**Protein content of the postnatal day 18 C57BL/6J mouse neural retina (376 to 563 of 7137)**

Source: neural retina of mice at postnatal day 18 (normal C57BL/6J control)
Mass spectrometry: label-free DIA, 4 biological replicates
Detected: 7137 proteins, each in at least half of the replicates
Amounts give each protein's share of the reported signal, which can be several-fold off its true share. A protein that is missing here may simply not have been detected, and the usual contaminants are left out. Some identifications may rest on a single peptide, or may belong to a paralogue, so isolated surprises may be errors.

| gene name | accession | protein name | share (%) |
| --- | --- | --- | --- |
| Sf3b3 | Q921M3 | Splicing factor 3B subunit 3 | 0.028 |
| Actr1a | P61164 | Alpha-centractin | 0.028 |
| U2af1 | Q9D883 | Splicing factor U2AF 35 kDa subunit | 0.028 |
| Snap91 | Q61548 | Clathrin coat assembly protein AP180 | 0.028 |
| Cyc1 | Q9D0M3 | Cytochrome c1, heme protein, mitochondrial | 0.028 |
| Gpm6a | P35802 | Neuronal membrane glycoprotein M6-a | 0.027 |
| Epb41l3 | Q9WV92 | Band 4.1-like protein 3 | 0.027 |
| Srsf10 | Q9R0U0 | Serine/arginine-rich splicing factor 10 | 0.027 |
| Pdia6 | Q922R8 | Protein disulfide-isomerase A6 | 0.027 |
| Cct2 | P80314 | T-complex protein 1 subunit beta | 0.027 |
| Api5 | O35841 | Apoptosis inhibitor 5 | 0.027 |
| Rab7a | P51150 | Ras-related protein Rab-7a | 0.027 |
| Tra2b | P62996 | Transformer-2 protein homolog beta | 0.027 |
| Phb1 | P67778 | Prohibitin 1 | 0.027 |
| Glud1 | P26443 | Glutamate dehydrogenase 1, mitochondrial | 0.027 |
| Rho | P15409 | Rhodopsin | 0.027 |
| Eef1b | O70251 | Elongation factor 1-beta | 0.027 |
| Ssb | P32067 | Lupus La protein homolog | 0.027 |
| Fscn1 | Q61553 | Fascin | 0.026 |
| Rpl13a | P19253 | Large ribosomal subunit protein uL13 | 0.026 |
| Rtcb | Q99LF4 | RNA-splicing ligase RtcB homolog | 0.026 |
| Pdxp | P60487 | Chronophin | 0.026 |
| Fam169a | Q5XG69 | Soluble lamin-associated protein of 75 kDa | 0.026 |
| Abat | P61922 | 4-aminobutyrate aminotransferase, mitochondrial | 0.026 |
| Dld | O08749 | Dihydrolipoyl dehydrogenase, mitochondrial | 0.026 |
| Sec22b | O08547 | Vesicle-trafficking protein SEC22b | 0.026 |
| Grk1 | Q9WVL4 | Rhodopsin kinase GRK1 | 0.026 |
| Rab6b | P61294 | Ras-related protein Rab-6B | 0.026 |
| Pnpla2 | Q8BJ56 | Patatin-like phospholipase domain-containing protein 2 | 0.026 |
| Scgn | Q91WD9 | Secretagogin | 0.026 |
| Pgm1 | Q9D0F9 | Phosphoglucomutase-1 | 0.026 |
| Rpl5 | P47962 | Large ribosomal subunit protein uL18 | 0.026 |
| Psma4 | Q9R1P0 | Proteasome subunit alpha type-4 | 0.025 |
| Ndufa4 | Q62425 | Cytochrome c oxidase subunit NDUFA4 | 0.025 |
| Syngr1 | O55100 | Synaptogyrin-1 | 0.025 |
| Sarnp | Q9D1J3 | SAP domain-containing ribonucleoprotein | 0.025 |
| Naca | P70670 | Nascent polypeptide-associated complex subunit alpha, muscle-specific form | 0.025 |
| Tomm22 | Q9CPQ3 | Mitochondrial import receptor subunit TOM22 homolog | 0.025 |
| Bdh1 | Q80XN0 | D-beta-hydroxybutyrate dehydrogenase, mitochondrial | 0.025 |
| Kpnb1 | P70168 | Importin subunit beta-1 | 0.025 |
| Rab11a | P62492 | Ras-related protein Rab-11A | 0.025 |
| Tcp1 | P11983 | T-complex protein 1 subunit alpha | 0.025 |
| Msi1 | Q61474 | RNA-binding protein Musashi homolog 1 | 0.025 |
| Rplp1 | P47955 | Large ribosomal subunit protein P1 | 0.025 |
| Vsnl1 | P62761 | Visinin-like protein 1 | 0.025 |
| Pdhb | Q9D051 | Pyruvate dehydrogenase E1 component subunit beta, mitochondrial | 0.025 |
| Snrpg | P62309 | Small nuclear ribonucleoprotein G | 0.025 |
| Slc6a11 | P31650 | Sodium- and chloride-dependent GABA transporter 3 | 0.025 |
| Hacd3 | Q8K2C9 | Very-long-chain (3R)-3-hydroxyacyl-CoA dehydratase 3 | 0.025 |
| Nptn | P97300 | Neuroplastin | 0.024 |
| Dnmt3a | O88508 | DNA (cytosine-5)-methyltransferase 3A | 0.024 |
| Psma5 | Q9Z2U1 | Proteasome subunit alpha type-5 | 0.024 |
| Cox5b | P19536 | Cytochrome c oxidase subunit 5B, mitochondrial | 0.024 |
| Ndufs3 | Q9DCT2 | NADH dehydrogenase [ubiquinone] iron-sulfur protein 3, mitochondrial | 0.024 |
| Snca | O55042 | Alpha-synuclein | 0.024 |
| Pea15 | Q62048 | Astrocytic phosphoprotein PEA-15 | 0.024 |
| Rpl35 | Q6ZWV7 | Large ribosomal subunit protein uL29 | 0.024 |
| Pcbp1 | P60335 | Poly(rC)-binding protein 1 | 0.024 |
| Phb2 | O35129 | Prohibitin-2 | 0.024 |
| Cbr1 | P48758 | Carbonyl reductase [NADPH] 1 | 0.024 |
| Mmp10 | O55123 | Stromelysin-2 | 0.023 |
| Uqcrc1 | Q9CZ13 | Cytochrome b-c1 complex subunit 1, mitochondrial | 0.023 |
| Srsf4 | Q8VE97 | Serine/arginine-rich splicing factor 4 | 0.023 |
| Slc3a2 | P10852 | Amino acid transporter heavy chain SLC3A2 | 0.023 |
| Dazap1 | Q9JII5 | DAZ-associated protein 1 | 0.023 |
| RTRAF | Q9CQE8 | RNA transcription, translation and transport factor protein | 0.023 |
| Psmb1 | O09061 | Proteasome subunit beta type-1 | 0.023 |
| Psma7 | Q9Z2U0 | Proteasome subunit alpha type-7 | 0.023 |
| Pcp4 | P63054 | Calmodulin regulator protein PCP4 | 0.023 |
| Rbp1 | Q00915 | Retinol-binding protein 1 | 0.023 |
| Atp6v1g1 | Q9CR51 | V-type proton ATPase subunit G 1 | 0.023 |
| Epb41 | P48193 | Protein 4.1 | 0.023 |
| Rpl8 | P62918 | Large ribosomal subunit protein uL2 | 0.023 |
| Lasp1 | Q61792 | LIM and SH3 domain protein 1 | 0.023 |
| St13 | Q99L47 | Hsc70-interacting protein | 0.023 |
| Dek | Q7TNV0 | Protein DEK | 0.023 |
| Cox7a2 | P48771 | Cytochrome c oxidase subunit 7A2, mitochondrial | 0.022 |
| Psma1 | Q9R1P4 | Proteasome subunit alpha type-1 | 0.022 |
| Ybx1 | P62960 | Y-box-binding protein 1 | 0.022 |
| Prmt1 | Q9JIF0 | Protein arginine N-methyltransferase 1 | 0.022 |
| Msi2 | Q920Q6 | RNA-binding protein Musashi homolog 2 | 0.022 |
| Qdpr | Q8BVI4 | Dihydropteridine reductase | 0.022 |
| Septin7 | O55131 | Septin-7 | 0.022 |
| Prpf19 | Q99KP6 | Pre-mRNA-processing factor 19 | 0.022 |
| Rpl15 | Q9CZM2 | Large ribosomal subunit protein eL15 | 0.022 |
| Cndp2 | Q9D1A2 | Cytosolic non-specific dipeptidase | 0.022 |
| Ctsd | P18242 | Cathepsin D | 0.022 |
| Prpf8 | Q99PV0 | Pre-mRNA-processing-splicing factor 8 | 0.022 |
| Msn | P26041 | Moesin | 0.022 |
| Ca14 | Q9WVT6 | Carbonic anhydrase 14 | 0.022 |
| Rpl9 | P51410 | Large ribosomal subunit protein uL6 | 0.022 |
| Rpl36 | P47964 | Large ribosomal subunit protein eL36 | 0.022 |
| Rbm39 | Q8VH51 | RNA-binding protein 39 | 0.022 |
| Cnrip1 | Q5M8N0 | CB1 cannabinoid receptor-interacting protein 1 | 0.022 |
| Eftud2 | O08810 | 116 kDa U5 small nuclear ribonucleoprotein component | 0.022 |
| Uba2 | Q9Z1F9 | SUMO-activating enzyme subunit 2 | 0.022 |
| Ap1b1 | O35643 | AP-1 complex subunit beta-1 | 0.022 |
| Top2b | Q64511 | DNA topoisomerase 2-beta | 0.022 |
| Atad5 | Q4QY64 | ATPase family AAA domain-containing protein 5 | 0.022 |
| Npepps | Q11011 | Puromycin-sensitive aminopeptidase | 0.021 |
| Dnm3 | Q8BZ98 | Dynamin-3 | 0.021 |
| Ccar2 | Q8VDP4 | Cell cycle and apoptosis regulator protein 2 | 0.021 |
| Hspa9 | P38647 | Stress-70 protein, mitochondrial | 0.021 |
| Syn1 | O88935 | Synapsin-1 | 0.021 |
| Thy1 | P01831 | Thy-1 membrane glycoprotein | 0.021 |
| Synj1 | Q8CHC4 | Synaptojanin-1 | 0.021 |
| Ube2l3 | P68037 | Ubiquitin-conjugating enzyme E2 L3 | 0.021 |
| Pacsin1 | Q61644 | Protein kinase C and casein kinase substrate in neurons protein 1 | 0.021 |
| Ptbp2 | Q91Z31 | Polypyrimidine tract-binding protein 2 | 0.021 |
| Ddost | O54734 | Dolichyl-diphosphooligosaccharide--protein glycosyltransferase 48 kDa subunit | 0.021 |
| Ddb1 | Q3U1J4 | DNA damage-binding protein 1 | 0.021 |
| Psmb3 | Q9R1P1 | Proteasome subunit beta type-3 | 0.021 |
| Puf60 | Q3UEB3 | Poly(U)-binding-splicing factor PUF60 | 0.021 |
| Prkca | P20444 | Protein kinase C alpha type | 0.021 |
| Atp5f1d | Q9D3D9 | ATP synthase F(1) complex subunit delta, mitochondrial | 0.021 |
| Raly | Q64012 | RNA-binding protein Raly | 0.021 |
| Wdr1 | O88342 | WD repeat-containing protein 1 | 0.02 |
| Immt | Q8CAQ8 | MICOS complex subunit Mic60 | 0.02 |
| Tubb2a | Q7TMM9 | Tubulin beta-2A chain | 0.02 |
| Rtn1 | Q8K0T0 | Reticulon-1 | 0.02 |
| Rpl26 | P61255 | Large ribosomal subunit protein uL24 | 0.02 |
| Ap2a2 | P17427 | AP-2 complex subunit alpha-2 | 0.02 |
| Vps35 | Q9EQH3 | Vacuolar protein sorting-associated protein 35 | 0.02 |
| Dlst | Q9D2G2 | Dihydrolipoyllysine-residue succinyltransferase component of 2-oxoglutarate dehydrogenase complex, mitochondrial | 0.02 |
| Marcks | P26645 | Myristoylated alanine-rich C-kinase substrate | 0.02 |
| Psmc3 | O88685 | 26S proteasome regulatory subunit 6A | 0.02 |
| Ogdh | Q60597 | 2-oxoglutarate dehydrogenase complex component E1 | 0.02 |
| Actn3 | O88990 | Alpha-actinin-3 | 0.02 |
| Rab1a | P62821 | Ras-related protein Rab-1A | 0.02 |
| Napa | Q9DB05 | Alpha-soluble NSF attachment protein | 0.02 |
| Hspa4l | P48722 | Heat shock 70 kDa protein 4L | 0.02 |
| Mapre3 | Q6PER3 | Microtubule-associated protein RP/EB family member 3 | 0.02 |
| Ndufs2 | Q91WD5 | NADH dehydrogenase [ubiquinone] iron-sulfur protein 2, mitochondrial | 0.02 |
| Fh | P97807 | Fumarate hydratase, mitochondrial | 0.02 |
| Snu13 | Q9D0T1 | NHP2-like protein 1 | 0.02 |
| Stx1b | P61264 | Syntaxin-1B | 0.02 |
| Psmb4 | P99026 | Proteasome subunit beta type-4 | 0.02 |
| Ewsr1 | Q61545 | RNA-binding protein EWS | 0.02 |
| Cct6a | P80317 | T-complex protein 1 subunit zeta | 0.019 |
| Ndrg3 | Q9QYF9 | Protein NDRG3 | 0.019 |
| Nop56 | Q9D6Z1 | Nucleolar protein 56 | 0.019 |
| Ap2a1 | P17426 | AP-2 complex subunit alpha-1 | 0.019 |
| Psmb2 | Q9R1P3 | Proteasome subunit beta type-2 | 0.019 |
| Eif5a | P63242 | Eukaryotic translation initiation factor 5A-1 | 0.019 |
| Add1 | Q9QYC0 | Alpha-adducin | 0.019 |
| Hspa12a | Q8K0U4 | Heat shock 70 kDa protein 12A | 0.019 |
| Rab14 | Q91V41 | Ras-related protein Rab-14 | 0.019 |
| Snrnp70 | Q62376 | U1 small nuclear ribonucleoprotein 70 kDa | 0.019 |
| Ppp1r7 | Q3UM45 | Protein phosphatase 1 regulatory subunit 7 | 0.019 |
| Anp32b | Q9EST5 | Acidic leucine-rich nuclear phosphoprotein 32 family member B | 0.019 |
| Anxa5 | P48036 | Annexin A5 | 0.019 |
| Gpx4 | O70325 | Phospholipid hydroperoxide glutathione peroxidase GPX4 | 0.019 |
| Camk2d | Q6PHZ2 | Calcium/calmodulin-dependent protein kinase type II subunit delta | 0.019 |
| Top1 | Q04750 | DNA topoisomerase 1 | 0.019 |
| Slc6a9 | P28571 | Sodium- and chloride-dependent glycine transporter 1 | 0.019 |
| Adh5 | P28474 | Alcohol dehydrogenase class-3 | 0.019 |
| Sdhb | Q9CQA3 | Succinate dehydrogenase [ubiquinone] iron-sulfur subunit, mitochondrial | 0.019 |
| Ndufa13 | Q9ERS2 | NADH dehydrogenase [ubiquinone] 1 alpha subcomplex subunit 13 | 0.019 |
| Vat1l | Q80TB8 | Synaptic vesicle membrane protein VAT-1 homolog-like | 0.019 |
| Rbm8a | Q9CWZ3 | RNA-binding protein 8A | 0.019 |
| Ahcyl1 | Q80SW1 | S-adenosylhomocysteine hydrolase-like protein 1 | 0.019 |
| Acsl6 | Q91WC3 | Long-chain-fatty-acid--CoA ligase 6 | 0.019 |
| Cadm2 | Q8BLQ9 | Cell adhesion molecule 2 | 0.019 |
| Actr1b | Q8R5C5 | Beta-centractin | 0.018 |
| Ndufv1 | Q91YT0 | NADH dehydrogenase [ubiquinone] flavoprotein 1, mitochondrial | 0.018 |
| Apex1 | P28352 | DNA repair nuclease/redox regulator APEX1 | 0.018 |
| Tceal5 | Q8CCT4 | Transcription elongation factor A protein-like 5 | 0.018 |
| Tomm70 | Q9CZW5 | Mitochondrial import receptor subunit TOM70 | 0.018 |
| Lsamp | Q8BLK3 | Limbic system-associated membrane protein | 0.018 |
| Ttll9 | A2APC3 | Probable tubulin polyglutamylase TTLL9 | 0.018 |
| Rps20 | P60867 | Small ribosomal subunit protein uS10 | 0.018 |
| Snrpf | P62307 | Small nuclear ribonucleoprotein F | 0.018 |
| Cdipt | Q8VDP6 | CDP-diacylglycerol--inositol 3-phosphatidyltransferase | 0.018 |
| Ptma | P26350 | Prothymosin alpha | 0.018 |
| Eif4a2 | P10630 | Eukaryotic initiation factor 4A-II | 0.018 |
| Akr1b1 | P45376 | Aldo-keto reductase family 1 member B1 | 0.018 |
| Gpm6b | P35803 | Neuronal membrane glycoprotein M6-b | 0.018 |
| Sf3b1 | Q99NB9 | Splicing factor 3B subunit 1 | 0.018 |
| Ppme1 | Q8BVQ5 | Protein phosphatase methylesterase 1 | 0.018 |
| Alyref2 | Q9JJW6 | Aly/REF export factor 2 | 0.018 |
| Agpat3 | Q9D517 | 1-acyl-sn-glycerol-3-phosphate acyltransferase gamma | 0.018 |
| Capza2 | P47754 | F-actin-capping protein subunit alpha-2 | 0.018 |
| Ruvbl2 | Q9WTM5 | RuvB-like 2 | 0.018 |
| Ap2b1 | Q9DBG3 | AP-2 complex subunit beta | 0.018 |
| Calb1 | P12658 | Calbindin | 0.018 |
| Pygb | Q8CI94 | Glycogen phosphorylase, brain form | 0.018 |
| Usp5 | P56399 | Ubiquitin carboxyl-terminal hydrolase 5 | 0.018 |
| Pspc1 | Q8R326 | Paraspeckle component 1 | 0.018 |